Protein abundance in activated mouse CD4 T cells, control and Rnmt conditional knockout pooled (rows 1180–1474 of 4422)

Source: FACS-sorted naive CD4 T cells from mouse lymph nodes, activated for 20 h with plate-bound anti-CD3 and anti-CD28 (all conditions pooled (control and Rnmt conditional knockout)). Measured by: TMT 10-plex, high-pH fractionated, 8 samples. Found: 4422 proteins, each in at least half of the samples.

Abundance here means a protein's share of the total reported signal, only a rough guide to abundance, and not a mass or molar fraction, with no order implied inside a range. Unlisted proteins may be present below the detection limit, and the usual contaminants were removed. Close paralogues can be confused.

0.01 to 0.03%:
  Ablim1 – Actin-binding LIM protein 1
  Acadl – Long-chain specific acyl-CoA dehydrogenase, mitochondrial
  Acat1 – Acetyl-CoA acetyltransferase, mitochondrial
  Acot9/Acot10 – Acyl-coenzyme A thioesterase 9, mitochondrial
  Actl6a – Actin-like protein 6A
  Actr1a – Alpha-centractin
  Adar – Double-stranded RNA-specific adenosine deaminase
  Adnp – Activity-dependent neuroprotector homeobox protein
  Afg3l2 – Mitochondrial inner membrane m-AAA protease component AFG3L2
  Aifm1 – Apoptosis-inducing factor 1, mitochondrial
  Akap9 – A-kinase anchor protein 9
  Anxa2 – Annexin A2
  Ap1m1 – AP-1 complex subunit mu-1
  Ap2m1 – AP-2 complex subunit mu
  Apbb1ip – Amyloid beta A4 precursor protein-binding family B member 1-interacting protein
  Apmap – Adipocyte plasma membrane-associated protein
  Arl6ip5 – PRA1 family protein 3
  Arpc1a – Actin-related protein 2/3 complex subunit 1A
  Asah1 – Acid ceramidase
  Atm – Serine-protein kinase ATM
  Bcat2 – Branched-chain-amino-acid aminotransferase, mitochondrial
  Bccip – BRCA2 and CDKN1A-interacting protein
  Bdh1 – D-beta-hydroxybutyrate dehydrogenase, mitochondrial
  Brd2 – Bromodomain-containing protein 2
  Bud23 – 18S rRNA (guanine-N(7))-methyltransferase
  Bzw2 – eIF5-mimic protein 1
  Calu – Calumenin
  Capg – Macrophage-capping protein
  Cbx5 – Chromobox protein homolog 5
  Ccar1 – Cell division cycle and apoptosis regulator protein 1
  Ccdc50 – Coiled-coil domain-containing protein 50
  Ccr7 – C-C chemokine receptor type 7
  Cdv3 – Protein CDV3
  Chd1l – Chromodomain-helicase-DNA-binding protein 1-like
  Cherp – Calcium homeostasis endoplasmic reticulum protein
  Chmp1a – Charged multivesicular body protein 1a
  Ckap5 – Cytoskeleton-associated protein 5
  Clasp2 – CLIP-associating protein 2
  Clint1 – Clathrin interactor 1
  Clpb – Mitochondrial disaggregase
  Cnpy2 – Protein canopy homolog 2
  Coro1c – Coronin-1C
  Cpox – Oxygen-dependent coproporphyrinogen-III oxidase, mitochondrial
  Csnk2b – Casein kinase II subunit beta
  Cstf3 – Cleavage stimulation factor subunit 3
  Ctbp1 – C-terminal-binding protein 1
  Ctr9 – RNA polymerase-associated protein CTR9 homolog
  Cul4b – Cullin-4B
  Cxxc1 – CXXC-type zinc finger protein 1
  Cyb5r3 – NADH-cytochrome b5 reductase 3
  Cyp51a1 – Lanosterol 14-alpha demethylase
  Dazap1 – DAZ-associated protein 1
  Dcaf13 – DDB1- and CUL4-associated factor 13
  Ddi2 – Protein DDI1 homolog 2
  Ddx3y – ATP-dependent RNA helicase DDX3Y
  Dennd4b – DENN domain-containing protein 4B
  Dhrs7b – Dehydrogenase/reductase SDR family member 7B
  Dhx33 – ATP-dependent RNA helicase DHX33
  Dhx8 – ATP-dependent RNA helicase DHX8
  Dip2b – Disco-interacting protein 2 homolog B
  Dnajb1 – DnaJ homolog subfamily B member 1
  Dnajb11 – DnaJ homolog subfamily B member 11
  Dnajb6 – DnaJ homolog subfamily B member 6
  Dnajc9 – DnaJ homolog subfamily C member 9
  Dync1i2 – Cytoplasmic dynein 1 intermediate chain 2
  Ecd – Protein ecdysoneless homolog
  Ehmt2 – Histone-lysine N-methyltransferase EHMT2
  Eif3m – Eukaryotic translation initiation factor 3 subunit M
  Eif5 – Eukaryotic translation initiation factor 5
  Ep400 – E1A-binding protein p400
  Ercc4 – DNA repair endonuclease XPF
  Esf1 – ESF1 homolog
  Etfdh – Electron transfer flavoprotein-ubiquinone oxidoreductase, mitochondrial
  Exosc8 – Exosome complex component RRP43
  Fabp5 – Fatty acid-binding protein 5
  Fbll1 – RNA 2'-O-methyltransferase FBLL1
  Fh – Fumarate hydratase, mitochondrial
  Fhl3 – Four and a half LIM domains protein 3
  Fnbp1 – Formin-binding protein 1
  Gabpb1 – GA-binding protein subunit beta-1
  Gatad2b – Transcriptional repressor p66-beta
  Gk – Glycerol kinase
  Gnai3 – Guanine nucleotide-binding protein G(i) subunit alpha-3
  Golga5 – Golgin subfamily A member 5
  Gpkow – G-patch domain and KOW motifs-containing protein
  Grap – GRB2-related adapter protein
  Grap2 – GRB2-related adaptor protein 2
  Grk6 – G protein-coupled receptor kinase 6
  Gtf2e1 – General transcription factor IIE subunit 1
  H2-T23 – H-2 class I histocompatibility antigen, D-37 alpha chain
  Hdac1 – Histone deacetylase 1
  Hdac7 – Histone deacetylase 7
  Hdhd5 – Haloacid dehalogenase-like hydrolase domain-containing 5
  Hltf – Helicase-like transcription factor
  Hmg20a – High mobility group protein 20A
  Iars2 – Isoleucine--tRNA ligase, mitochondrial
  Ikbkg – NF-kappa-B essential modulator
  Ikzf3 – Zinc finger protein Aiolos
  Imp4 – U3 small nucleolar ribonucleoprotein protein IMP4
  Inpp5f – Phosphatidylinositide phosphatase SAC2
  Ipo11 – Importin-11
  Ipo9 – Importin-9
  Irf2bp1 – Interferon regulatory factor 2-binding protein 1
  Itpr2 – Inositol 1,4,5-trisphosphate-gated calcium channel ITPR2
  Itsn2 – Intersectin-2
  Iws1 – Protein IWS1 homolog
  Jak3 – Tyrosine-protein kinase JAK3
  Kdm2b – Lysine-specific demethylase 2B
  Kdm5c – Lysine-specific demethylase 5C
  Kifc1 – Kinesin-like protein KIFC1
  Kmt2d – Histone-lysine N-methyltransferase 2D
  Kpna4 – Importin subunit alpha-3
  Lad1 – Ladinin-1
  Lancl1 – Glutathione S-transferase LANCL1
  Larp4b – La-related protein 4B
  Larp7 – La-related protein 7
  Lonp1 – Lon protease homolog, mitochondrial
  Lrch1 – Leucine-rich repeat and calponin homology domain-containing protein 1
  Lsm8 – U6 snRNA-associated Sm-like protein LSm8
  Ltn1 – E3 ubiquitin-protein ligase listerin
  Ly9 – T-lymphocyte surface antigen Ly-9
  Man2a1 – Alpha-mannosidase 2
  Mark2 – Serine/threonine-protein kinase MARK2
  Mcmbp – Mini-chromosome maintenance complex-binding protein
  Memo1 – Protein MEMO1
  Mepce – 7SK snRNA methylphosphate capping enzyme
  Mesd – LRP chaperone MESD
  Mia2 – Melanoma inhibitory activity protein 2
  Mier1 – Mesoderm induction early response protein 1
  Mlec – Malectin
  Mon2 – Protein MON2 homolog
  Mre11 – Double-strand break repair protein MRE11
  Mrpl24 – Large ribosomal subunit protein uL24m
  Mrpl37 – Large ribosomal subunit protein mL37
  Mrpl39 – Large ribosomal subunit protein mL39
  Mrps5 – Small ribosomal subunit protein uS5m
  Mtch2 – Mitochondrial carrier homolog 2
  Mtco2 – Cytochrome c oxidase subunit 2
  Myo5a – Unconventional myosin-Va
  Ncbp2 – Nuclear cap-binding protein subunit 2
  Ncbp3 – Nuclear cap-binding protein subunit 3
  Ncor2 – Nuclear receptor corepressor 2
  Ndufa9 – NADH dehydrogenase [ubiquinone] 1 alpha subcomplex subunit 9, mitochondrial
  Nfx1 – Transcriptional repressor NF-X1
  Ngly1 – Peptide-N(4)-(N-acetyl-beta-glucosaminyl)asparagine amidase
  Nin – Ninein
  Nip7 – 60S ribosome subunit biogenesis protein NIP7 homolog
  Nipsnap1 – Protein NipSnap homolog 1
  Nit1 – Deaminated glutathione amidase
  Nle1 – Notchless protein homolog 1
  Nob1 – RNA-binding protein NOB1
  Nom1 – Nucleolar MIF4G domain-containing protein 1
  Nop9 – Nucleolar protein 9
  Nosip – Nitric oxide synthase-interacting protein
  Nudcd1 – NudC domain-containing protein 1
  Nup43 – Nucleoporin Nup43
  Nup54 – Nuclear pore complex protein Nup54
  Ociad1 – OCIA domain-containing protein 1
  Otud4 – OTU domain-containing protein 4
  Parp1 – Poly [ADP-ribose] polymerase 1
  Pcyt2 – Ethanolamine-phosphate cytidylyltransferase
  Pdcd4 – Programmed cell death protein 4
  Pde12 – 2',5'-phosphodiesterase 12
  Pdia6 – Protein disulfide-isomerase A6
  Pdk1 – [Pyruvate dehydrogenase (acetyl-transferring)] kinase isozyme 1, mitochondrial
  Pdlim1 – PDZ and LIM domain protein 1
  Pfkfb1/Pfkfb2 – 6-phosphofructo-2-kinase/fructose-2,6-bisphosphatase 1
  Phf6 – PHD finger protein 6
  Phip – PH-interacting protein
  Pigs – GPI-anchor transamidase component PIGS
  Pkn2 – Serine/threonine-protein kinase N2
  Pmm2 – Phosphomannomutase 2
  Pmpcb – Mitochondrial-processing peptidase subunit beta
  Polr1g – DNA-directed RNA polymerase I subunit RPA34
  Ppa1 – Inorganic pyrophosphatase
  Ppp3cb – Serine/threonine-protein phosphatase 2B catalytic subunit beta isoform
  Ppp4c – Serine/threonine-protein phosphatase 4 catalytic subunit
  Prdx6 – Peroxiredoxin-6
  Prkaa1 – 5'-AMP-activated protein kinase catalytic subunit alpha-1
  Prmt1 – Protein arginine N-methyltransferase 1
  Prpf40a – Pre-mRNA-processing factor 40 homolog A
  Psat1 – Phosphoserine aminotransferase
  Psma2 – Proteasome subunit alpha type-2
  Psmb10 – Proteasome subunit beta type-10
  Psmb4 – Proteasome subunit beta type-4
  Psmd9 – 26S proteasome non-ATPase regulatory subunit 9
  Psme3 – Proteasome activator complex subunit 3
  Ptbp1 – Polypyrimidine tract-binding protein 1
  Ptpn11 – Tyrosine-protein phosphatase non-receptor type 11
  Ptpn2 – Tyrosine-protein phosphatase non-receptor type 2
  Pym1 – Partner of Y14 and mago
  Rab11fip1 – Rab11 family-interacting protein 1
  Rab8b/Rab13/Rab3b/… – Ras-related protein Rab-8B
  Rabep2 – Rab GTPase-binding effector protein 2
  Rasa3 – Ras GTPase-activating protein 3
  Rbbp5 – Retinoblastoma-binding protein 5
  Rbm22 – Pre-mRNA-splicing factor RBM22
  Rbm34 – RNA-binding protein 34
  Rbm4b – RNA-binding protein 4B
  Rbm7 – RNA-binding protein 7
  Rdx – Radixin
  Rex1bd – Required for excision 1-B domain-containing protein
  Rfc1 – Replication factor C subunit 1
  Rftn1 – Raftlin
  Ric8a – Chaperone Ric-8A
  Rnf2 – E3 ubiquitin-protein ligase RING2
  Rngtt – mRNA-capping enzyme
  Rpa1 – Replication protein A 70 kDa DNA-binding subunit
  Rpl32 – Large ribosomal subunit protein eL32
  Rpl7a – Large ribosomal subunit protein eL8
  Rpp30 – Ribonuclease P protein subunit p30
  Rprd1b – Regulation of nuclear pre-mRNA domain-containing protein 1B
  Rps6ka3 – Ribosomal protein S6 kinase alpha-3
  Rraga/Rragb – Ras-related GTP-binding protein A
  Rras2 – Ras-related protein R-Ras2
  Rrp1 – Ribosomal RNA processing protein 1 homolog A
  Rrp15 – RRP15-like protein
  Rrp8 – Ribosomal RNA-processing protein 8
  Rsrc2 – Arginine/serine-rich coiled-coil protein 2
  Rtf1 – RNA polymerase-associated protein RTF1 homolog
  Safb2 – Scaffold attachment factor B2
  Sap18 – Histone deacetylase complex subunit SAP18
  Sbno1 – Protein strawberry notch homolog 1
  Scaf8 – SR-related and CTD-associated factor 8
  Scfd1 – Sec1 family domain-containing protein 1
  Sec13 – Protein SEC13 homolog
  Sec31a – Protein transport protein Sec31A
  Sec61a1 – Protein transport protein Sec61 subunit alpha isoform 1
  Senp1 – Sentrin-specific protease 1
  Senp3 – Sentrin-specific protease 3
  Setd3 – Actin-histidine N-methyltransferase
  Setdb1 – Histone-lysine N-methyltransferase SETDB1
  Sf3a3 – Splicing factor 3A subunit 3
  Sipa1 – Signal-induced proliferation-associated protein 1
  Slc3a2 – Amino acid transporter heavy chain SLC3A2
  Sltm – SAFB-like transcription modulator
  Smg1 – Serine/threonine-protein kinase SMG1
  Smpd4 – Sphingomyelin phosphodiesterase 4
  Sms – Spermine synthase
  Snx1 – Sorting nexin-1
  Snx2 – Sorting nexin-2
  Srpk1 – SRSF protein kinase 1
  Srsf4 – Serine/arginine-rich splicing factor 4
  Stat3 – Signal transducer and activator of transcription 3
  Stat6 – Signal transducer and transcription activator 6
  Stim1 – Stromal interaction molecule 1
  Stoml2 – Stomatin-like protein 2, mitochondrial
  Strip1 – Striatin-interacting protein 1
  Stt3b – Dolichyl-diphosphooligosaccharide--protein glycosyltransferase subunit STT3B
  Stub1 – E3 ubiquitin-protein ligase CHIP
  Sucla2 – Succinate--CoA ligase [ADP-forming] subunit beta, mitochondrial
  Suv39h1 – Histone-lysine N-methyltransferase SUV39H1
  Taok3 – Serine/threonine-protein kinase TAO3
  Tapbpl – Tapasin-related protein
  Tardbp – TAR DNA-binding protein 43
  Tbk1 – Serine/threonine-protein kinase TBK1
  Tes – Testin
  Thada – tRNA (32-2'-O)-methyltransferase regulator THADA
  Thoc1 – THO complex subunit 1
  Thoc7 – THO complex subunit 7 homolog
  Tm9sf2 – Transmembrane 9 superfamily member 2
  Tmed2 – Transmembrane emp24 domain-containing protein 2
  Toe1 – Target of EGR1 protein 1
  Top2a – DNA topoisomerase 2-alpha
  Tpi1 – Triosephosphate isomerase
  Tuba4a – Tubulin alpha-4A chain
  Tubb1 – Tubulin beta-1 chain
  Tut4 – Terminal uridylyltransferase 4
  Tut7 – Terminal uridylyltransferase 7
  U2af2 – Splicing factor U2AF 65 kDa subunit
  Uba3 – NEDD8-activating enzyme E1 catalytic subunit
  Ubac2 – Ubiquitin-associated domain-containing protein 2
  Ube2n – Ubiquitin-conjugating enzyme E2 N
  Uchl3/Uchl4 – Ubiquitin carboxyl-terminal hydrolase isozyme L3
  Uchl5 – Ubiquitin carboxyl-terminal hydrolase isozyme L5
  Usp39 – Ubiquitin carboxyl-terminal hydrolase 39
  Utp18 – U3 small nucleolar RNA-associated protein 18 homolog
  Utp4 – U3 small nucleolar RNA-associated protein 4 homolog
  Vdac1 – Non-selective voltage-gated ion channel VDAC1
  Vps18 – Vacuolar protein sorting-associated protein 18 homolog
  Wasf2 – Actin-binding protein WASF2
  Wbp11 – WW domain-binding protein 11
  Wdr37 – WD repeat-containing protein 37
  Wdr6 – tRNA (34-2'-O)-methyltransferase regulator WDR6
  Wdr70 – WD repeat-containing protein 70
  Wdr75 – WD repeat-containing protein 75
  Xpnpep1 – Xaa-Pro aminopeptidase 1
  Ybx3 – Y-box-binding protein 3
  Ylpm1 – YLP motif-containing protein 1
  Ythdc2 – 3'-5' RNA helicase YTHDC2
  Zbtb1 – Zinc finger and BTB domain-containing protein 1
  Zc3h18 – Zinc finger CCCH domain-containing protein 18
  Znf106 – Zinc finger protein 106
  Znf706 – Zinc finger protein 706
  Znfx1 – NFX1-type zinc finger-containing protein 1